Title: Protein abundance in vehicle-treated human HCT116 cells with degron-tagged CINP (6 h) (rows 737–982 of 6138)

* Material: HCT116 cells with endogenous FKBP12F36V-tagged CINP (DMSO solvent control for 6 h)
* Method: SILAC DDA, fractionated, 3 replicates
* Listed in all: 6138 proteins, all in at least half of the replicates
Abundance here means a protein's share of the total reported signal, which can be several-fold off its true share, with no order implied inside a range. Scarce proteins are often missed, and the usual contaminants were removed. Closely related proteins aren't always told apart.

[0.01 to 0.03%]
ABCF1 (ATP-binding cassette sub-family F member 1); ABHD11 (sn-1-specific diacylglycerol lipase ABHD11); ACADSB (Short/branched chain specific acyl-CoA dehydrogenase, mitochondrial); ACO2 (Aconitate hydratase, mitochondrial); ACSF3 (Malonate--CoA ligase ACSF3, mitochondrial); ACSL3 (Fatty acid CoA ligase Acsl3); AHCTF1 (Protein ELYS); AIMP1 (Aminoacyl tRNA synthase complex-interacting multifunctional protein 1); AK4 (Adenylate kinase 4, mitochondrial); AKR1A1 (Aldo-keto reductase family 1 member A1); ANXA7 (Annexin A7); AP2A1 (AP-2 complex subunit alpha-1); AP3D1 (AP-3 complex subunit delta-1); APEH (Acylamino-acid-releasing enzyme); API5 (Apoptosis inhibitor 5); APMAP (Adipocyte plasma membrane-associated protein); ASS1 (Argininosuccinate synthase); ATP5F1C (ATP synthase F(1) complex subunit gamma, mitochondrial); ATP5PB (ATP synthase peripheral stalk subunit b, mitochondrial); BAG3 (BAG family molecular chaperone regulator 3); BAIAP2 (BAR/IMD domain-containing adapter protein 2).
BMS1 (Ribosome biogenesis protein BMS1 homolog); BOP1 (Ribosome biogenesis protein BOP1); CALU (Calumenin); CAPG (Macrophage-capping protein); CAPN2 (Calpain-2 catalytic subunit); CAST (Calpastatin); CBX5 (Chromobox protein homolog 5); CCAR1 (Cell division cycle and apoptosis regulator protein 1); CDC5L (Cell division cycle 5-like protein); CDK11B (Cyclin-dependent kinase 11B); CDV3 (Protein CDV3 homolog); CKAP4 (Cytoskeleton-associated protein 4); CLINT1 (Clathrin interactor 1); CLPX (ATP-dependent clpX-like chaperone, mitochondrial); CLTA (Clathrin light chain A); CNDP2 (Cytosolic non-specific dipeptidase); COPB2 (Coatomer subunit beta'); COPS2 (COP9 signalosome complex subunit 2); CORO1B (Coronin-1B); CPSF6 (Cleavage and polyadenylation specificity factor subunit 6); CPT1A (Carnitine O-palmitoyltransferase 1, liver isoform).
CTBP1 (C-terminal-binding protein 1); DBI (Acyl-CoA-binding protein); DCAF13 (DDB1- and CUL4-associated factor 13); DCTN2 (Dynactin subunit 2); DCXR (L-xylulose reductase); DDOST (Dolichyl-diphosphooligosaccharide--protein glycosyltransferase 48 kDa subunit); DDX18 (ATP-dependent RNA helicase DDX18); DDX47 (Probable ATP-dependent RNA helicase DDX47); DDX54 (ATP-dependent RNA helicase DDX54); DDX6 (Probable ATP-dependent RNA helicase DDX6); DIAPH1 (Protein diaphanous homolog 1); DIS3 (Exosome complex exonuclease RRP44); DNAJA1 (DnaJ homolog subfamily A member 1); DNAJB11 (DnaJ homolog subfamily B member 11); DNAJC8 (DnaJ homolog subfamily C member 8); DNTTIP2 (Deoxynucleotidyltransferase terminal-interacting protein 2); DPYSL2 (Dihydropyrimidinase-related protein 2); DSTN (Destrin); DTYMK (Thymidylate kinase); ECH1 (Delta(3,5)-Delta(2,4)-dienoyl-CoA isomerase, mitochondrial); ECI1 (Enoyl-CoA delta isomerase 1, mitochondrial).
EHD4 (EH domain-containing protein 4); EIF3D (Eukaryotic translation initiation factor 3 subunit D); EIF3K (Eukaryotic translation initiation factor 3 subunit K); EIF5 (Eukaryotic translation initiation factor 5); ELOB (Elongin-B); EPB41L2 (Band 4.1-like protein 2); EPCAM (Epithelial cell adhesion molecule); ERP44 (Endoplasmic reticulum resident protein 44); EXOSC10 (Exosome complex component 10); FAM3C (Protein FAM3C); FDPS (Farnesyl pyrophosphate synthase); FH (Fumarate hydratase, mitochondrial); FKBP5 (Peptidyl-prolyl cis-trans isomerase FKBP5); FXR1 (RNA-binding protein FXR1); GFPT1 (Glutamine--fructose-6-phosphate aminotransferase [isomerizing] 1); GLOD4; GLS (Glutaminase kidney isoform, mitochondrial); GOLGB1 (Golgin subfamily B member 1); GRSF1 (G-rich sequence factor 1); GSTK1 (Glutathione S-transferase kappa 1); H1-10 (Histone H1.10).
HCFC1 (Host cell factor 1); HDAC1 (Histone deacetylase 1); HDLBP (Vigilin); HINT1 (Adenosine 5'-monophosphoramidase HINT1); HNRNPDL (Heterogeneous nuclear ribonucleoprotein D-like); HNRNPUL2 (Heterogeneous nuclear ribonucleoprotein U-like protein 2); HSD17B4 (Peroxisomal multifunctional enzyme type 2); HUWE1 (E3 ubiquitin-protein ligase HUWE1); IDH3B (Isocitrate dehydrogenase [NAD] subunit beta, mitochondrial); IGF2BP2 (Insulin-like growth factor 2 mRNA-binding protein 2); IK (Protein Red); IPO4 (Importin-4); JPT2 (Jupiter microtubule associated homolog 2); LAD1 (Ladinin-1); LARP1 (La-related protein 1); LMAN1 (Protein ERGIC-53); LRBA (Lipopolysaccharide-responsive and beige-like anchor protein); LSM4 (U6 snRNA-associated Sm-like protein LSm4); LYAR (Cell growth-regulating nucleolar protein); LYPLA2 (Acyl-protein thioesterase 2); MAP2K2 (Dual specificity mitogen-activated protein kinase kinase 2).
MAPRE1 (Microtubule-associated protein RP/EB family member 1); MARS1 (Methionine--tRNA ligase, cytoplasmic); MAT2A (S-adenosylmethionine synthase isoform type-2); MDN1 (Midasin); ME2 (NAD-dependent malic enzyme, mitochondrial); METAP2 (Methionine aminopeptidase 2); MMS19 (MMS19 nucleotide excision repair protein homolog); MPST (3-mercaptopyruvate sulfurtransferase); MRPS27 (Small ribosomal subunit protein mS27); MSH2 (DNA mismatch repair protein Msh2); MTA2 (Metastasis-associated protein MTA2); MTCH2 (Mitochondrial carrier homolog 2); MTREX (Exosome RNA helicase MTR4); MVP (Major vault protein); MYL12A/MYL12B (Myosin regulatory light chain 12A); MYO1B (Unconventional myosin-Ib); MYO6 (Unconventional myosin-VI); NAA10 (N-alpha-acetyltransferase 10); NAA50 (N-alpha-acetyltransferase 50); NAXE (NAD(P)H-hydrate epimerase); NDUFA8 (NADH dehydrogenase [ubiquinone] 1 alpha subcomplex subunit 8).
NDUFB10 (NADH dehydrogenase [ubiquinone] 1 beta subcomplex subunit 10); NDUFS2 (NADH dehydrogenase [ubiquinone] iron-sulfur protein 2, mitochondrial); NDUFS3 (NADH dehydrogenase [ubiquinone] iron-sulfur protein 3, mitochondrial); NFKB2 (Nuclear factor NF-kappa-B p100 subunit); NGDN (Neuroguidin); NHERF1 (Na(+)/H(+) exchange regulatory cofactor NHE-RF1); NLN (Neurolysin, mitochondrial); NOL10 (Nucleolar protein 10); NOL6 (Nucleolar protein 6); NOP14 (Nucleolar protein 14); NPLOC4 (Nuclear protein localization protein 4 homolog); NQO1 (NAD(P)H dehydrogenase [quinone] 1); NSUN5 (28S rRNA (cytosine-C(5))-methyltransferase); NUP133 (Nuclear pore complex protein Nup133); OGDH (2-oxoglutarate dehydrogenase complex component E1); OPA1 (Dynamin-like GTPase OPA1, mitochondrial); OTUB1 (Ubiquitin thioesterase OTUB1); PABPN1 (Polyadenylate-binding protein 2); PAK2 (Serine/threonine-protein kinase PAK 2); PCMT1 (Protein-L-isoaspartate(D-aspartate) O-methyltransferase); PDHA1 (Pyruvate dehydrogenase E1 component subunit alpha, somatic form, mitochondrial).
PDLIM1 (PDZ and LIM domain protein 1); PEBP1 (Phosphatidylethanolamine-binding protein 1); PFDN5 (Prefoldin subunit 5); PGM1 (Phosphoglucomutase-1); PKP3 (Plakophilin-3); PLS1 (Plastin-1); PNPT1 (Polyribonucleotide nucleotidyltransferase 1, mitochondrial); POLDIP3 (Polymerase delta-interacting protein 3); POLR1G (DNA-directed RNA polymerase I subunit RPA34); POLR2A (DNA-directed RNA polymerase II subunit RPB1); PPAT (Amidophosphoribosyltransferase); PPP1R12A (Protein phosphatase 1 regulatory subunit 12A); PPP1R9B (Neurabin-2); PPP5C (Serine/threonine-protein phosphatase 5); PREP (Prolyl endopeptidase); PRMT1 (Protein arginine N-methyltransferase 1); PRMT5 (Protein arginine N-methyltransferase 5); PRPF3 (U4/U6 small nuclear ribonucleoprotein Prp3); PSMA4 (Proteasome subunit alpha type-4); PSMB5 (Proteasome subunit beta type-5); PSMD3 (26S proteasome non-ATPase regulatory subunit 3).
PSMD4 (26S proteasome non-ATPase regulatory subunit 4); PTGES2 (Prostaglandin E synthase 2); PTK7 (Inactive tyrosine-protein kinase 7); PTPN11 (Tyrosine-protein phosphatase non-receptor type 11); PUM3 (Pumilio homolog 3); PYCR2 (Pyrroline-5-carboxylate reductase 2); PYGB (Glycogen phosphorylase, brain form); RALY (RNA-binding protein Raly); RANBP1 (Ran-specific GTPase-activating protein); RBM12B (RNA-binding protein 12B); RBM8A (RNA-binding protein 8A); RBP1 (Retinol binding protein 1); RNH1 (Ribonuclease inhibitor); RNMT (mRNA cap guanine-N(7) methyltransferase); RPF2 (Ribosome production factor 2 homolog); RPL18A (Large ribosomal subunit protein eL20); RPL21 (Large ribosomal subunit protein eL21); RPL29 (Large ribosomal subunit protein eL29); RPL35A (Large ribosomal subunit protein eL33); RPL36A (Large ribosomal subunit protein eL42); RPS27L (Ribosomal protein eS27-like).
RRS1 (Ribosome biogenesis regulatory protein homolog); RTCB (RNA-splicing ligase RtcB homolog); RTRAF (RNA transcription, translation and transport factor protein); S100A10 (Protein S100-A10); S100A11 (Protein S100-A11); SART3 (Spliceosome associated factor 3, U4/U6 recycling protein); SCFD1 (Sec1 family domain-containing protein 1); SCRIB (Protein scribble homolog); SDHB (Succinate dehydrogenase [ubiquinone] iron-sulfur subunit, mitochondrial); SEC23IP (SEC23-interacting protein); SEPTIN2 (Septin-2); SEPTIN7 (Septin-7); SERPINH1 (Serpin H1); SGTA (Small glutamine-rich tetratricopeptide repeat-containing protein alpha); SKP1 (S-phase kinase-associated protein 1); SNRPD2 (Small nuclear ribonucleoprotein Sm D2); SNU13 (NHP2-like protein 1); SON (Protein SON); SRM (Spermidine synthase); SRP68 (Signal recognition particle subunit SRP68); STMN1 (Stathmin).
SUCLA2 (Succinate--CoA ligase [ADP-forming] subunit beta, mitochondrial); SUCLG2 (Succinate--CoA ligase [GDP-forming] subunit beta, mitochondrial); SUPT6H (Transcription elongation factor SPT6); TAF15 (TATA-binding protein-associated factor 2N); TAGLN2 (Transgelin-2); TBCA (Tubulin-specific chaperone A); TBL3 (Transducin beta-like protein 3); TECR (Very-long-chain enoyl-CoA reductase); TES (Testin); TFAM (Transcription factor A, mitochondrial); THOP1 (Thimet oligopeptidase); TNPO1 (Transportin-1); TPM4 (Tropomyosin 4); TPX2 (Targeting protein for Xklp2); TRMT112 (Multifunctional methyltransferase subunit TRM112-like protein); TSN (Translin); TUBB3 (Tubulin beta-3 chain); TWF2 (Twinfilin-2); TXNDC17 (Thioredoxin domain-containing protein 17); TXNDC5 (Thioredoxin domain-containing protein 5); TYMP (Thymidine phosphorylase).
UBA6 (Ubiquitin-like modifier-activating enzyme 6); UBAP2L (Ubiquitin associated protein 2 like); UBTF (Nucleolar transcription factor 1); UGDH (UDP-glucose 6-dehydrogenase); UGGT1 (UDP-glucose:glycoprotein glucosyltransferase 1); UNC45A (Protein unc-45 homolog A); UQCRH (Cytochrome b-c1 complex subunit 6, mitochondrial); USP39 (Ubiquitin carboxyl-terminal hydrolase 39); UTP15 (U3 small nucleolar RNA-associated protein 15 homolog); UTP18 (U3 small nucleolar RNA-associated protein 18 homolog); VASP (Vasodilator-stimulated phosphoprotein); YBX3 (Y-box-binding protein 3); YLPM1 (YLP motif-containing protein 1); YTHDF2 (YTH domain-containing family protein 2); YWHAH (14-3-3 protein eta).